## Cryptococcus neoformans AOX1, Alternative oxidase, mitochondrial

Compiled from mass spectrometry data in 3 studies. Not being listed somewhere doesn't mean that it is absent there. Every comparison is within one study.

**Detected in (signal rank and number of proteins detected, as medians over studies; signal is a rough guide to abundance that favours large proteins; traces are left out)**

  cultured cells — no. 650 of 2700 (3 studies, 230 to 790)

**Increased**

  Cryptococcus neoformans KN99 cells | DMEM at 37°C and 5% CO2 vs YPD at 30°C, wild type | 3.8× (n=4)

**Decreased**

  Cryptococcus neoformans serotype A strains cultured in YPD broth | latent isolate UgCl223 vs reference strain KN99α | 7.5× (n=4)
  Cryptococcus neoformans serotype A strains cultured in YPD broth | hypervirulent isolate UgCl422 vs reference strain KN99α | 3.1× (n=4)